## Ixodes ricinus E5D589 (Ir86-1 protein)

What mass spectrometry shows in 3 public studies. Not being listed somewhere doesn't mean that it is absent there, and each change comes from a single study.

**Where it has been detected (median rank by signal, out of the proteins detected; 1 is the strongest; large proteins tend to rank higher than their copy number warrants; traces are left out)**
midgut	rank 340 of 820 (3 studies, 250 to 410)

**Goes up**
3 days of feeding vs unfed [midgut of adult female Ixodes ricinus ticks]: 1.9× (n=3)

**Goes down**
11 days after detachment vs unfed [midgut of adult female Ixodes ricinus ticks]: quantified only in Unfed (n=3)